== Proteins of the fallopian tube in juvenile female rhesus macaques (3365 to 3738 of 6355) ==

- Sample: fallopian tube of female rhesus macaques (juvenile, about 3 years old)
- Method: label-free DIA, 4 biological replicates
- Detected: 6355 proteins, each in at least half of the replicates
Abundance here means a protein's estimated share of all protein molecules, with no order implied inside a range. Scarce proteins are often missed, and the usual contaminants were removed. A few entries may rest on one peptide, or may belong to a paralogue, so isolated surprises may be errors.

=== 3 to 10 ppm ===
- A0A0H4LFI5, Immunglobulin light chain variable region
- A0A1D5Q052
- A0A1D5Q0A6
- A0A1D5Q2D7
- A0A1D5Q3G2
- A0A1D5Q3N4
- A0A1D5Q4T1
- A0A1D5Q4T2
- A0A1D5Q6T1
- A0A1D5Q736
- A0A1D5Q788
- A0A1D5Q803
- A0A1D5QC93
- A0A1D5QEA3
- A0A1D5QEP7
- A0A1D5QEY8
- A0A1D5QF89
- A0A1D5QG23
- A0A1D5QHE4
- A0A1D5QHZ2
- A0A1D5QI80
- A0A1D5QIQ3
- A0A1D5QKE3
- A0A1D5QKS0
- A0A1D5QKY0
- A0A1D5QM15
- A0A1D5QNQ0
- A0A1D5QQ67
- A0A1D5QQB7
- A0A1D5QQR2
- A0A1D5QSP7
- A0A1D5QTZ3
- A0A1D5QWC7
- A0A1D5QYT5
- A0A1D5QYU1, Selenoprotein P N-terminal domain-containing protein
- A0A1D5QZU9
- A0A1D5QZV7
- A0A1D5R167
- A0A1D5R1H3
- A0A1D5R2D6
- A0A1D5R394, Large ribosomal subunit protein bL27m
- A0A1D5R483
- A0A1D5R6A0
- A0A1D5R7H0
- A0A1D5R859
- A0A1D5RAF1
- A0A1D5RDE7
- A0A1D5RF19
- A0A1D5RG25
- A0A1D5RGK6
- A0A1D5RH35
- A0A1D5RI44
- A0A1D5RJP1
- A8CZ27, Coagulation factor IX
- AASDHPPT, L-aminoadipate-semialdehyde dehydrogenase-phosphopantetheinyl transferase [F7GS66]
- ACOT11, Acyl-CoA thioesterase 11 [A0A1D5Q0H6]
- ACSM3, medium-chain acyl-CoA ligase [F7APW8]
- ACSS2, Acetyl-coenzyme A synthetase, cytoplasmic [F7EMD9]
- AKAP7, A-kinase anchoring protein 7 [A0A1D5R444]
- ALG2, Alpha-1,3/1,6-mannosyltransferase ALG2 [A0A1D5Q4X5]
- ALG5, Dolichyl-phosphate beta-glucosyltransferase [A0A1D5RAZ9]
- ANKDD1A, Ankyrin repeat and death domain containing 1A [A0A1D5R7E4]
- AOX1, aldehyde oxidase [I0FRB2]
- AP1M2, AP-1 complex subunit mu-2 [H9H3V4]
- APPL2, DCC-interacting protein 13-beta [H9EUV7]
- ARFGAP1, ADP-ribosylation factor GTPase-activating protein 1 [A0A1D5Q4U4]
- ARFGAP2, ADP-ribosylation factor GTPase-activating protein 2 [A0A1D5Q9W7]
- ARHGEF1, Rho guanine nucleotide exchange factor 1 [A0A1D5Q866]
- ARHGEF7, Rho guanine nucleotide exchange factor 7 [F7HJW1]
- ARL6IP6, ADP-ribosylation factor-like protein 6-interacting protein 6 [F7EB25]
- ARRB1, Beta-arrestin-1 [F6UMI8]
- ASCC2, Activating signal cointegrator 1 complex subunit 2 [A0A1D5QRM3]
- ASF1A, Anti-silencing function 1A histone chaperone [F6WJH0]
- ASPSCR1, Tether containing UBX domain for GLUT4 [I2CYV5]
- ATXN2, Ataxin 2 [A0A1D5QAR8]
- BAG5, BAG family molecular chaperone regulator 5 [F6PND4]
- BCL2L13, BCL2 like 13 [A0A1D5Q3M3]
- BICD2, BICD cargo adaptor 2 [F6QN54]
- BRCC3, Lys-63-specific deubiquitinase [A0A1D5QCP2]
- BUD31, Protein BUD31 homolog [I2CY21]
- C11H12orf57, Protein C10 [F6SIQ2]
- C1H1orf50, Chromosome 1 C1orf50 homolog [F7GIR8]
- C1orf69, Putative transferase CAF17, mitochondrial [H9F3M4]
- CARS2, Probable cysteine--tRNA ligase, mitochondrial [H9F349]
- CDC27, Cell division cycle protein 27 homolog [F6Y783]
- CDV3, Protein CDV3 homolog isoform b [F7HMA2]
- CEP250, Centrosomal protein 250 [A0A1D5QN56]
- CFAP410, Cilia- and flagella-associated protein 410 [F6X3Q2]
- CHCHD7, Coiled-coil-helix-coiled-coil-helix domain-containing protein 7 [A0A1D5QID8]
- CLUAP1, Clusterin associated protein 1 [F6RR79]
- COL8A1, Collagen type VIII alpha 1 chain [F7H1M7]
- COMMD1, COMM domain-containing protein 1 [A0A1D5R2B5]
- CORO7, Coronin [A0A1D5R9U2]
- CPSF2, Cleavage and polyadenylation specificity factor subunit 2 [F6YTM3]
- CRBN, Protein cereblon [A0A1D5R5B6]
- CREBBP, histone acetyltransferase [F6RRA8]
- CSNK1E, non-specific serine/threonine protein kinase [F6R2T7]
- CSNK1G1, non-specific serine/threonine protein kinase [A0A1D5QA83]
- CSPG4, Chondroitin sulfate proteoglycan 4 [F7GL19]
- CTNNBL1, Beta-catenin-like protein 1 [F7HE23]
- CTSK, Cathepsin K [G7MDI3]
- CUL7, Large ribosomal subunit protein uL2m [F7G0Y5]
- CWF19L1, CWF19-like protein 1 [F6X973]
- DAAM2, Dishevelled associated activator of morphosis 2 [F6QKB4]
- DAPL1, Death associated protein like 1 [G7N852]
- DDHD2, DDHD domain containing 2 [G7MZ47]
- DECR2, Nucleoside diphosphate kinase, mitochondrial [F6Y8P4]
- DENND10, DENN domain containing 10 [H9EVJ4]
- DHODH, Haptoglobin [A0A1D5QVL7]
- DHX16, Pre-mRNA-splicing factor ATP-dependent RNA helicase DHX16 [Q5TM65]
- DIS3L2, DIS3-like exonuclease 2 [H9FPW8]
- DNAH1, Dynein axonemal heavy chain 1 [F7AZV1]
- DNAJC11, DnaJ heat shock protein family (Hsp40) member C11 [F6RU29]
- DNLZ, DNL-type zinc finger [F7DSH9]
- DOCK11, Dedicator of cytokinesis 11 [F7D237]
- DOCK7, Dedicator of cytokinesis 7 [F6X070]
- DPH5, diphthine methyl ester synthase [F6S1G5]
- DTYMK, Thymidylate kinase [F7H337]
- EFNB1, Ephrin-B1 [F7H0J3]
- EGFR, Receptor protein-tyrosine kinase [A0A1D5QLH2]
- EGK_00034, Huntingtin [G7MFT1]
- EGK_01210, Core Histone H2A/H2B/H3 domain-containing protein [G7MGF2]
- EGK_01587, Serine/threonine-protein kinase MRCK alpha [G7MEE0]
- EGK_03208, Ethanolamine kinase [G7N4F7]
- EGK_03638, LIM zinc-binding domain-containing protein [G7N6Y9]
- EGK_04022, Selenocysteine-specific elongation factor [G7N7W0]
- EGK_04196, Acyl-CoA dehydrogenase family member 10 [G7N5I0]
- EGK_06583, Hemoglobin epsilon chain [G7NE40]
- EGK_07630, Activating signal cointegrator 1 complex subunit 3 [G7NFP2]
- EGK_08216, Zinc phosphodiesterase ELAC protein 2 [G7NIT7]
- EGK_09527, Serine/threonine-protein phosphatase 4 regulatory subunit 1 [G7NKC6]
- EGK_11226, Oxygen-dependent coproporphyrinogen-III oxidase, mitochondrial [G7MK07]
- EGK_12262, UBX domain-containing protein 7 [G7MKH8]
- EGK_12901, Enkurin domain-containing protein [G7NQ64]
- EGK_13027, Synaptic vesicle membrane protein VAT-1-like protein-like protein [G7NR42]
- EGK_13124, Mitochondrial inner membrane m-AAA protease component paraplegin [G7NQA0]
- EGK_13169, GDP-fucose protein O-fucosyltransferase 2 [G7MMG2]
- EGK_13191, 1-acyl-sn-glycerol-3-phosphate acyltransferase gamma [G7MMI0]
- EGK_13993, Immediate early response 3-interacting protein 1 [G7MM09]
- EGK_14184, Zinc finger CCCH-type antiviral protein 1 [G7MMM7]
- EGK_14680, Mediator of DNA damage checkpoint protein 1 [G7MRG1]
- EGK_14738, Complement factor B [G7MRL4]
- EGK_15403, Golgi-associated PDZ and coiled-coil motif-containing protein [G7MQM8]
- EGK_18355, Papilin [G7MYL5]
- EGK_20188, Dihydropyrimidinase-related protein 4 [G7N1F0]
- ELP1, Elongator complex protein 1 [F6TAF3]
- EPB41L3, Erythrocyte membrane protein band 4.1 like 3 [A0A1D5Q5C5]
- ERC1, ELKS/RAB6-interacting/CAST family member 1 [A0A1D5QGS9]
- ERLEC1, Endoplasmic reticulum lectin [F6ZY27]
- EXOSC4, Exosome complex component RRP41 [F7DHI6]
- EXOSC5, Exosome complex component RRP46 [F7CTF5]
- F6PWV4
- F6QTW0
- F6RUW5
- F6S521
- F6T360
- F6TNZ1
- F6UHS5
- F6W6B2, Ig-like domain-containing protein
- F6WHG3
- F6WI08
- F6XD71
- F6XY55
- F6Z935
- F6ZV06
- F7A9S3
- F7C5L8
- F7CDQ0
- F7D8B2
- F7DTM2
- F7ED82
- F7EI81
- F7ERK5
- F7EX02
- F7F3H5
- F7FPV8, Kringle domain-containing protein
- F7GAW2
- F7GVL8
- F7GWU2
- F7GZB2
- F7GZF7
- F7HC82
- F7HI13
- F7HQL2
- F7HQR3
- F7HRB8
- FBXL20, F-box/LRR-repeat protein 2 [F7HC13]
- FEN1, Flap endonuclease 1 [F7H3Z6]
- FHL3, Four and a half LIM domains protein 3 [A0A1D5QLX7]
- FKBP10, peptidylprolyl isomerase [F7H5Q0]
- FMO2, Flavin-containing monooxygenase [F7B614]
- FN3KRP, protein-ribulosamine 3-kinase [F7FYS5]
- FRMD8, FERM domain-containing protein 8 [A0A1D5QDW9]
- FZD2, Frizzled-2 [F7GPB5]
- G7N397
- GALT, Galactose-1-phosphate uridylyltransferase [F7HA02]
- GBP6, Guanylate binding protein family member 6 [F6TR70]
- GHITM, Growth hormone-inducible transmembrane protein [F6YLT5]
- GIGYF2, GRB10 interacting GYF protein 2 [F6PUP5]
- GMEB1, Glucocorticoid modulatory element-binding protein 1 isoform 1 [G7MI05]
- GOLPH3, Golgi phosphoprotein 3 [H9EPH9]
- GPRC5A, Uncharacterized protein [F6UQD1]
- GTF2A2, Transcription initiation factor IIA subunit 2 [A0A1D5QF26]
- GTF2B, Transcription initiation factor IIB [F7HU28]
- GTF3C2, General transcription factor 3C polypeptide 2 [F7B990]
- GUCY1A1, Guanylate cyclase soluble subunit alpha-1 [G7MS69]
- HACL1, 2-hydroxyacyl-CoA lyase 1 [A0A1D5R682]
- HECTD1, E3 ubiquitin-protein ligase [H9FSK0]
- HERC4, Probable E3 ubiquitin-protein ligase HERC4 [F6R788]
- HMGCS1, Hydroxymethylglutaryl-CoA synthase [F7HQ90]
- HNRNPLL, Heteroous nuclear ribonucleoprotein L like [A0A1D5RFB5]
- HRAS, small monomeric GTPase [F7F5K9]
- HS1BP3, HCLS1-binding protein 3 [F6TIE7]
- HTATSF1, 17S U2 SnRNP complex component HTATSF1 [F7HDT6]
- I2CY82
- IFI16, Interferon gamma inducible protein 16 [F7HER7]
- IFT122, Intraflagellar transport protein 122 homolog [F7ETG8]
- IGFBP6, Insulin-like growth factor-binding protein 6 [G7N736]
- IKBIP, Inhibitor of nuclear factor kappa-B kinase-interacting protein isoform 2 [H9EXE5]
- ILVBL, 2-hydroxyacyl-CoA lyase 2 [F6YYE8]
- INPP5A, inositol-polyphosphate 5-phosphatase [H9FU21]
- INTS10, Integrator complex subunit 10 [A0A1D5QK82]
- IRF2BP1, Interferon regulatory factor 2-binding protein 1 [F7CH05]
- ITSN1, Intersectin-1 [A0A1D5Q3A8]
- IWS1, Protein IWS1 homolog [A0A1D5QAM6]
- JUND, Transcription factor JunD [A0A1D5R6J9]
- KIF13B, Kinesin family member 13B [A0A1D5Q689]
- KLHL14, Kelch-like protein 14 [F7GYL4]
- LCMT1, Leucine carboxyl methyltransferase 1 [F6RCY5]
- LGALSL, Galectin [F6QMT0]
- LIG1, DNA ligase [A0A1D5Q9J8]
- LMNA, Prelamin-A/C [F6W890]
- LOC100430319, PZP alpha-2-macroglobulin like [A0A1D5QF45]
- LOC696443, Oxygen-regulated protein 1 [F7G2C2]
- MAPK13, Mitogen-activated protein kinase 13 [A0A1D5R3R1]
- MCAT, Malonyl-CoA-acyl carrier protein transacylase, mitochondrial [F6SUC4]
- MORC2, MORC family CW-type zinc finger 2 [F6TKT8]
- MPP1, 55 kDa erythrocyte membrane protein [F6W130]
- MPZL1, Myelin protein zero like 1 [H9YWR2]
- MRPL1, Large ribosomal subunit protein uL1m [F6UB30]
- MRPL14, Large ribosomal subunit protein uL14m [F7B3S2]
- MRPL50, Large ribosomal subunit protein mL50 [F7HT84]
- MRPS17, Small ribosomal subunit protein uS17m [A0A1D5Q4H5]
- MTCP1NB, Cx9C motif-containing protein 4 [F6QM91]
- MUTED, Biogenesis of lysosome-related organelles complex 1 subunit 5 [H9EWM3]
- NAA25, N-alpha-acetyltransferase 25, NatB auxiliary subunit [F6QVJ9]
- NCAM1, Neural cell adhesion molecule 1 [A0A1D5QXN3]
- NDUFAF3, NADH dehydrogenase [ubiquinone] 1 alpha subcomplex assembly factor 3 [F6VXY8]
- NECAP2, NECAP endocytosis associated 2 [F7G2X8]
- NFKB2, Nuclear factor NF-kappa-B p100 subunit [H9YVH7]
- NGLY1, Peptide-N(4)-(N-acetyl-beta-glucosaminyl)asparagine amidase [F6WC45]
- NHSL3, NHS like 3 [A0A1D5Q9P8]
- NOL6, Nucleolar protein 6 [F6X5T2]
- NOP10, H/ACA ribonucleoprotein complex subunit 3 [G7MWK4]
- NRBP1, Nuclear receptor-binding protein [F7BYX4]
- NRP1, Neuropilin [F7HHM6]
- NUBP2, NUBP iron-sulfur cluster assembly factor 2, cytosolic [A0A1D5RG49]
- NUDT12, NAD-capped RNA hydrolase NUDT12 [F7H9P5]
- NUDT16L1, Tudor-interacting repair regulator protein [H9F8E1]
- NUMB, Protein numb homolog [A0A1D5Q621]
- NUP133, Nucleoporin 133 [F6SAY2]
- NUP153, Nuclear pore complex protein Nup153 [A0A1D5R0K3]
- NUP160, Nucleoporin 160 [F7G010]
- OBSL1, Obscurin-like protein 1 [A0A1D5RGA1]
- OCRL, Inositol polyphosphate 5-phosphatase OCRL [F7EWX0]
- OGT, UDP-N-acetylglucosamine--peptide N-acetylglucosaminyltransferase 110 kDa subunit [H9G0W3]
- OXSM, 3-oxoacyl-[acyl-carrier-protein] synthase, mitochondrial [F6W670]
- PAK4, non-specific serine/threonine protein kinase [A0A1D5QPF3]
- PAMR1, Inactive serine protease PAMR1 [A0A1D5QHH3]
- PARP10, Poly [ADP-ribose] polymerase [G7N0A2]
- PARP14, Poly [ADP-ribose] polymerase [F6ZKX3]
- PC, Pyruvate carboxylase [F6SC45]
- PCMTD1, Protein-L-isoaspartate O-methyltransferase domain-containing protein 1 [F7EGP9]
- PDCL, Phosducin-like protein [F7F3M0]
- PDE6D, Retinal rod rhodopsin-sensitive cGMP 3',5'-cyclic phosphodiesterase subunit delta [F7BMR1]
- PDPR, Pyruvate dehydrogenase phosphatase regulatory subunit, mitochondrial [F6RY22]
- PGGHG, Protein-glucosylgalactosylhydroxylysine glucosidase [A0A1D5Q064]
- PHF2, Lysine-specific demethylase PHF2 [H9FVT7]
- PLD3, 5'-3' exonuclease PLD3 [F6W2K4]
- PNKD, Probable thioesterase PNKD [F6UP48]
- PNKP, Bifunctional polynucleotide phosphatase/kinase [F6PK17]
- POLR1D, DNA-directed RNA polymerases I and III subunit RPAC2 [G7NJU4]
- POLR2C, DNA-directed RNA polymerase II subunit RPB3 [F6VRF4]
- POLR2G, DNA-directed RNA polymerase subunit [A0A1D5R0T0]
- PPFIA1, PTPRF interacting protein alpha 1 [A0A1D5Q833]
- PPIL4, Peptidyl-prolyl cis-trans isomerase [A0A1D5Q9L9]
- PPM1F, Protein phosphatase 1F [F7GFC1]
- PRKCB, Protein kinase C [F7BYI4]
- PRMT7, Protein arginine N-methyltransferase [F6WWN3]
- PRPSAP1, Phosphoribosyl pyrophosphate synthase-associated protein 1 [G7NGX7]
- PRX, Periaxin [F6XQH6]
- PSME3, Proteasome activator complex subunit 3 [A0A1D5QZ01]
- PTPN6, Tyrosine-protein phosphatase non-receptor type [A0A1D5RL08]
- PTPRK, Receptor-type tyrosine-protein phosphatase kappa [A0A1D5Q8K7]
- RAA1, Angiogenin [F7GKW9]
- RAB25, Ras-related protein Rab-25 [F6XEE1]
- RAD54L2, Helicase ARIP4 [A0A1D5Q8I1]
- RALBP1, RalA-binding protein 1 [H9F9I6]
- RAP2A, Ras-related protein Rap-2 [F7GCR4]
- RBKS, Ribokinase [F7BAI3]
- RBM15, RNA-binding protein 15 [F6V5Q1]
- RBM28, RNA-binding protein 28 [F7FGV8]
- RBMS1, RNA binding motif single stranded interacting protein 1 [A0A1D5QY28]
- RHOT2, Mitochondrial Rho GTPase [F6RI93]
- RILPL1, RILP-like protein 1 [F7GKP2]
- RING1, E3 ubiquitin-protein ligase RING1 [F7H862]
- RNF126, E3 ubiquitin-protein ligase RNF126 [A0A1D5RL18]
- RNF181, E3 ubiquitin-protein ligase RNF181 [F7DVR9]
- RPS6KA2, Ribosomal protein S6 kinase [A0A1D5QGV7]
- RPTOR, Regulatory-associated protein of mTOR [H9EN45]
- S100A13, Protein S100-A13 [G7MDR8]
- S100B, Protein S100 [F7ANQ9]
- SAP30BP, SAP30 binding protein [F7DZ34]
- SARS2, Serine--tRNA ligase, mitochondrial [H9EXI9]
- SCAF4, SR-related CTD associated factor 4 [A0A1D5Q668]
- SCAF8, SR-related CTD associated factor 8 [A0A1D5RGI0]
- SCIN, Scinderin [F6T8Z7]
- SDCBP, Syndecan binding protein [A0A1D5RHP0]
- SDSL, L-serine deaminase [F7BEL5]
- SEC63, Translocation protein SEC63 homolog [F7FPB6]
- SERINC1, Serine incorporator 1 [F6PRH2]
- SESN1, Sestrin 1 [F7D7D8]
- SFXN2, Sidoreflexin [F7FUJ4]
- SMC1B, Structural maintenance of chromosomes 1B [A0A1D5QPB1]
- SMDT1, Essential MCU regulator, mitochondrial [F7H5N7]
- SNAPIN, SNARE-associated protein Snapin [F7HGD6]
- SNX17, Sorting nexin-17 [A0A1D5QIM9]
- SORT1, Sortilin [F6VLF7]
- SP100, SP100 nuclear antigen [A0A1D5Q7N7]
- SPG21, Maspardin [A0A1D5QGQ8]
- SPNS1, Protein spinster homolog 1 [F6RLE4]
- ST14, matriptase [A0A1D5Q0D6]
- STAM, Signal transducing adapter molecule 1 [G7N1N9]
- STAT6, Signal transducer and activator of transcription [G7N7E9]
- STK38L, non-specific serine/threonine protein kinase [F7E684]
- STRN, Striatin [F6YB73]
- STXBP2, Syntaxin binding protein 2 [A0A1D5R1L5]
- STXBP3, Syntaxin-binding protein 3 [A0A1D5Q6G0]
- SYMPK, Symplekin [I0FJW9]
- SYNGR1, Synaptogyrin 1 [A0A1D5Q8X0]
- TAF9B, TATA-box binding protein associated factor 9b [F6SFX7]
- TBC1D5, TBC1 domain family member 5 [G7MJW9]
- TEAD3, Transcriptional enhancer factor TEF-5 [F7AML8]
- TEKT2, Tektin [F7GQI3]
- THEM6, Protein THEM6 [I2CUF3]
- THOC1, THO complex subunit 1 [G7NKF9]
- TMEM231, Transmembrane protein 231 [A0A1D5RHD2]
- TMEM258, Dolichyl-diphosphooligosaccharide-protein glycosyltransferase subunit TMEM258 [F7H3Z8]
- TMLHE, Trimethyllysine dioxygenase, mitochondrial [G7NSZ0]
- TPBG, Trophoblast glycoprotein [F7CT46]
- TRADD, Tumor necrosis factor receptor type 1-associated DEATH domain protein [H9ZES5]
- TRIM47, E3 ubiquitin-protein ligase TRIM47 [F7HF49]
- TRMT10C, tRNA methyltransferase 10 homolog C [F7EUC5]
- TSPAN9, Tetraspanin-9 [A0A1D5R977]
- TXLNA, Alpha-taxilin [G7MI83]
- ULK4, Serine/threonine-protein kinase ULK4 [F7G2P3]
- USP47, Ubiquitin carboxyl-terminal hydrolase 47 [F6WNB6]
- UTP14A, UTP14A small subunit processome component [A0A1D5QIB8]
- UTP20, UTP20 small subunit processome component [F6S843]
- VAC14, Protein VAC14 homolog [F6RXT2]
- VAMP7, Vesicle-associated membrane protein 7 [F6UTB2]
- VPS35L, VPS35 endosomal protein-sorting factor-like [A0A1D5QJC8]
- VPS51, Vacuolar protein sorting-associated protein 51 homolog [A0A1D5Q7R6]
- WBP2, WW domain binding protein 2 [A0A1D5Q3C3]
- WDR33, pre-mRNA 3' end processing protein WDR33 [F6SBK9]
- WLS, Wnt ligand secretion mediator [F6W7D4]
- WNK1, non-specific serine/threonine protein kinase [A0A1D5Q508]
- XPO4, Exportin-4 [F7A687]
- XRN1, 5'-3' exoribonuclease 1 [F6WU61]
- YY1, YY1 transcription factor [A0A1D5R1Y3]
- ZDHHC5, Palmitoyltransferase [G7ND99]
- ZFX, Zinc finger protein X-linked [A0A1D5QAI2]
- ZNF326, DBIRD complex subunit ZNF326 [H9F0V2]
- ZNF579, Zinc finger protein 579 [F7H7Y9]